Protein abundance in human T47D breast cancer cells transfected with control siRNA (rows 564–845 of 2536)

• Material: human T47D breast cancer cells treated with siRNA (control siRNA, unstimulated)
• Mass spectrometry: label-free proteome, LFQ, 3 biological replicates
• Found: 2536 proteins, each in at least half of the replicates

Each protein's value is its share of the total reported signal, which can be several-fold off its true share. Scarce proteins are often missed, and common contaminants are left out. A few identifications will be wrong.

564. PALLD [Q8WX93]  0.034%
565. LAMP1 [P11279]  0.033%
566. CALU [O43852]  0.033%
567. ACP1 [P24666]  0.033%
568. SKP1 [P63208]  0.033%
569. MTPN [P58546]  0.033%
570. RPL36 [Q9Y3U8]  0.033%
571. GSTK1 [Q9Y2Q3]  0.033%
572. HNRNPD [Q14103]  0.033%
573. SNRPD2 [P62316]  0.033%
574. EIF1/EIF1B [P41567]  0.033%
575. TFG [Q92734]  0.033%
576. HSPA2 [P54652]  0.033%
577. U2AF2 [P26368]  0.033%
578. ACAA2 [P42765]  0.033%
579. CAPZA1 [P52907]  0.033%
580. UBAP2L [Q14157]  0.033%
581. SNX2 [O60749]  0.033%
582. SSRP1 [Q08945]  0.033%
583. SF3B2 [Q13435]  0.033%
584. SAE1 [Q9UBE0]  0.032%
585. GFPT1 [Q06210]  0.032%
586. ALDH18A1 [P54886]  0.032%
587. TNPO1 [Q92973]  0.032%
588. PYCR1 [P32322]  0.032%
589. RPS23 [P62266]  0.032%
590. ESYT2 [A0FGR8]  0.032%
591. RAB2A [P61019]  0.032%
592. TPT1 [P13693]  0.032%
593. TOMM70 [O94826]  0.031%
594. MATR3 [P43243]  0.031%
595. MTAP [Q13126]  0.031%
596. SRP14 [P37108]  0.031%
597. EIF2S2 [P20042]  0.031%
598. ABCE1 [P61221]  0.031%
599. APRT [P07741]  0.031%
600. SERPINB5 [P36952]  0.031%
601. SSR4 [P51571]  0.03%
602. NUP205 [Q92621]  0.03%
603. ELOB [Q15370]  0.03%
604. PDCD4 [Q53EL6]  0.03%
605. IGF2BP1 [Q9NZI8]  0.03%
606. ATP5MF [P56134]  0.03%
607. TBCA [O75347]  0.03%
608. SLC27A2 [O14975]  0.03%
609. FUBP3 [Q96I24]  0.03%
610. EFHD2 [Q96C19]  0.03%
611. UGGT1 [Q9NYU2]  0.029%
612. FAM120A [Q9NZB2]  0.029%
613. DTYMK [P23919]  0.029%
614. ABCD3 [P28288]  0.029%
615. SLC25A24 [Q6NUK1]  0.029%
616. AKR1A1 [P14550]  0.029%
617. ACO1 [P21399]  0.029%
618. EIF3E [P60228]  0.029%
619. PSMD14 [O00487]  0.029%
620. PPM1G [O15355]  0.029%
621. RAC1/RAC2 [P63000]  0.029%
622. AIMP1 [Q12904]  0.029%
623. FABP5 [Q01469]  0.029%
624. ATP5MG [O75964]  0.029%
625. CAPRIN1 [Q14444]  0.029%
626. ADSL [P30566]  0.028%
627. VPS26A [O75436]  0.028%
628. SNRPD1 [P62314]  0.028%
629. GBE1 [Q04446]  0.028%
630. PSMB3 [P49720]  0.028%
631. SMC4 [Q9NTJ3]  0.028%
632. TTLL12 [Q14166]  0.028%
633. CDK1 [P06493]  0.028%
634. RBBP4 [Q09028]  0.028%
635. ARPC4 [P59998]  0.028%
636. ATP5PF [P18859]  0.028%
637. ANP32B [Q92688]  0.027%
638. NRDC [O43847]  0.027%
639. HMGB3 [O15347]  0.027%
640. THOP1 [P52888]  0.027%
641. FBXO2 [Q9UK22]  0.027%
642. RTRAF [Q9Y224]  0.027%
643. PPA2 [Q9H2U2]  0.027%
644. LARP1 [Q6PKG0]  0.027%
645. SNRNP70 [P08621]  0.027%
646. COPS4 [Q9BT78]  0.027%
647. S100A13 [Q99584]  0.027%
648. PCYOX1 [Q9UHG3]  0.027%
649. HSDL2 [Q6YN16]  0.027%
650. RBM3 [P98179]  0.027%
651. GALNT2 [Q10471]  0.027%
652. KTN1 [Q86UP2]  0.027%
653. ARPC2 [O15144]  0.027%
654. SF3A1 [Q15459]  0.027%
655. PPME1 [Q9Y570]  0.027%
656. ACSL3 [O95573]  0.027%
657. PSMD12 [O00232]  0.026%
658. CYC1 [P08574]  0.026%
659. RPL38 [P63173]  0.026%
660. CMBL [Q96DG6]  0.026%
661. TIMM44 [O43615]  0.026%
662. BLMH [Q13867]  0.026%
663. TRAP1 [Q12931]  0.026%
664. PFDN2 [Q9UHV9]  0.026%
665. MAGED2 [Q9UNF1]  0.026%
666. SFXN1 [Q9H9B4]  0.026%
667. DCTN1 [Q14203]  0.026%
668. UBE2I [P63279]  0.026%
669. GLUD1/GLUD2 [P00367]  0.025%
670. ADI1 [Q9BV57]  0.025%
671. HNRNPR [O43390]  0.025%
672. CRIP1 [P50238]  0.025%
673. EIF3G [O75821]  0.025%
674. U2AF1 [Q01081]  0.025%
675. TARDBP [Q13148]  0.025%
676. BOLA2 [Q9H3K6]  0.025%
677. CSRP1 [P21291]  0.025%
678. GSR [P00390]  0.025%
679. TXNDC5 [Q8NBS9]  0.025%
680. PSMB6 [P28072]  0.025%
681. SEC23A [Q15436]  0.025%
682. RNPEP [Q9H4A4]  0.025%
683. RAB14 [P61106]  0.025%
684. ENO2 [P09104]  0.025%
685. TOMM40 [O96008]  0.025%
686. LMAN2 [Q12907]  0.025%
687. SARNP [P82979]  0.025%
688. CDC42 [P60953]  0.025%
689. CRYZ [Q08257]  0.025%
690. WDR44 [Q5JSH3]  0.025%
691. HMGB2 [P26583]  0.025%
692. CAPN1 [P07384]  0.025%
693. MYG1 [Q9HB07]  0.025%
694. COX5B [P10606]  0.024%
695. NQO2 [P16083]  0.024%
696. LETM1 [O95202]  0.024%
697. DNAJC9 [Q8WXX5]  0.024%
698. PUS7 [Q96PZ0]  0.024%
699. MSH6 [P52701]  0.024%
700. DLST [P36957]  0.024%
701. PCBD1 [P61457]  0.024%
702. VPS29 [Q9UBQ0]  0.024%
703. TCERG1 [O14776]  0.024%
704. EEF1E1 [O43324]  0.024%
705. B2M [P61769]  0.024%
706. SRRM2 [Q9UQ35]  0.024%
707. HNRNPUL1 [Q9BUJ2]  0.024%
708. CAPZA2 [P47755]  0.024%
709. PFKM [P08237]  0.024%
710. PSMD6 [Q15008]  0.024%
711. PFDN6 [O15212]  0.024%
712. CRABP2 [P29373]  0.024%
713. COX7A2 [P14406]  0.024%
714. CAVIN1 [Q6NZI2]  0.024%
715. NES [P48681]  0.023%
716. CKAP5 [Q14008]  0.023%
717. SLC25A6 [P12236]  0.023%
718. SRSF1 [Q07955]  0.023%
719. CDKN2A [P42771]  0.023%
720. BANF1 [O75531]  0.023%
721. EIF3D [O15371]  0.023%
722. DLAT [P10515]  0.023%
723. ALYREF [Q86V81]  0.023%
724. SRP72 [O76094]  0.023%
725. SDHB [P21912]  0.023%
726. UQCRB [P14927]  0.023%
727. PEPD [P12955]  0.023%
728. SRI [P30626]  0.023%
729. NUP93 [Q8N1F7]  0.023%
730. CSNK2A1/CSNK2A3 [P68400]  0.023%
731. RAD23B [P54727]  0.023%
732. COPS2 [P61201]  0.023%
733. TUBB3 [Q13509]  0.022%
734. HNRNPL [P14866]  0.022%
735. DDX39B [Q13838]  0.022%
736. CAPNS1 [P04632]  0.022%
737. ARF4 [P18085]  0.022%
738. ARPC3 [O15145]  0.022%
739. STOML2 [Q9UJZ1]  0.022%
740. EIF2A [Q9BY44]  0.022%
741. SSR1 [P43307]  0.022%
742. UBE2K [P61086]  0.022%
743. IDE [P14735]  0.022%
744. SF3B1 [O75533]  0.022%
745. NCEH1 [Q6PIU2]  0.022%
746. CDC37 [Q16543]  0.022%
747. UMPS [P11172]  0.022%
748. EBP [Q15125]  0.022%
749. EIF6 [P56537]  0.021%
750. ELOC [Q15369]  0.021%
751. RECQL [P46063]  0.021%
752. TWF1 [Q12792]  0.021%
753. GRHPR [Q9UBQ7]  0.021%
754. NAA10 [P41227]  0.021%
755. TRIM25 [Q14258]  0.021%
756. SLIRP [Q9GZT3]  0.021%
757. MSLN [Q13421]  0.021%
758. SLC25A13 [Q9UJS0]  0.021%
759. GRPEL1 [Q9HAV7]  0.021%
760. ERGIC1 [Q969X5]  0.021%
761. PITPNB [P48739]  0.021%
762. PCK2 [Q16822]  0.021%
763. SRRT [Q9BXP5]  0.021%
764. TUBB2A/TUBB2B [Q13885]  0.021%
765. RNH1 [P13489]  0.021%
766. PSMD7 [P51665]  0.021%
767. PFKL [P17858]  0.021%
768. NMT1 [P30419]  0.021%
769. LASP1 [Q14847]  0.021%
770. BCAP31 [P51572]  0.021%
771. DDX6 [P26196]  0.021%
772. ALDOC [P09972]  0.021%
773. PRPF19 [Q9UMS4]  0.021%
774. AK4 [P27144]  0.021%
775. SF1 [Q15637]  0.021%
776. DNAJC7 [Q99615]  0.021%
777. COLGALT1 [Q8NBJ5]  0.02%
778. PNPT1 [Q8TCS8]  0.02%
779. H1-5 [P16401]  0.02%
780. SBDS [Q9Y3A5]  0.02%
781. ATXN2L [Q8WWM7]  0.02%
782. ACTR1A [P61163]  0.02%
783. PFN2 [P35080]  0.02%
784. PTGES2 [Q9H7Z7]  0.02%
785. SNRPA [P09012]  0.02%
786. TPP2 [P29144]  0.02%
787. ROCK2 [O75116]  0.02%
788. DDX39A [O00148]  0.02%
789. FAM136A [Q96C01]  0.02%
790. PMPCA [Q10713]  0.02%
791. CISD1 [Q9NZ45]  0.02%
792. TMED9 [Q9BVK6]  0.02%
793. PPP5C [P53041]  0.02%
794. CDK5 [Q00535]  0.02%
795. EWSR1 [Q01844]  0.02%
796. CCDC47 [Q96A33]  0.02%
797. PGRMC1 [O00264]  0.02%
798. IDH2 [P48735]  0.02%
799. DDAH1 [O94760]  0.02%
800. BLVRA [P53004]  0.02%
801. SMS [P52788]  0.02%
802. FKBP10 [Q96AY3]  0.02%
803. SNRPF [P62306]  0.019%
804. API5 [Q9BZZ5]  0.019%
805. AP2A1 [O95782]  0.019%
806. TPM3 [P06753]  0.019%
807. TIMM50 [Q3ZCQ8]  0.019%
808. LRPAP1 [P30533]  0.019%
809. DEK [P35659]  0.019%
810. NDUFS3 [O75489]  0.019%
811. PLA2G4A [P47712]  0.019%
812. ERP44 [Q9BS26]  0.019%
813. CD55 [P08174]  0.019%
814. CPT1A [P50416]  0.019%
815. EIF4E [P06730]  0.019%
816. CLTA [P09496]  0.019%
817. RPA3 [P35244]  0.019%
818. STAT1 [P42224]  0.019%
819. BAG2 [O95816]  0.019%
820. NAP1L4 [Q99733]  0.019%
821. CSNK2A2 [P19784]  0.019%
822. SRP9 [P49458]  0.019%
823. SAMHD1 [Q9Y3Z3]  0.019%
824. LMNB2 [Q03252]  0.019%
825. CTNNA1 [P35221]  0.019%
826. PIR [O00625]  0.019%
827. SEC24C [P53992]  0.019%
828. AGK [Q53H12]  0.019%
829. EDF1 [O60869]  0.019%
830. RBM39 [Q14498]  0.018%
831. AGPS [O00116]  0.018%
832. PGP [A6NDG6]  0.018%
833. PGM3 [O95394]  0.018%
834. RPS29 [P62273]  0.018%
835. CLINT1 [Q14677]  0.018%
836. CRTAP [O75718]  0.018%
837. WDR77 [Q9BQA1]  0.018%
838. SLC25A11 [Q02978]  0.018%
839. PLOD3 [O60568]  0.018%
840. CNN2 [Q99439]  0.018%
841. PSMB7 [Q99436]  0.018%
842. ARL3 [P36405]  0.018%
843. SAMM50 [Q9Y512]  0.018%
844. EHD2 [Q9NZN4]  0.018%
845. USP9X [Q93008]  0.018%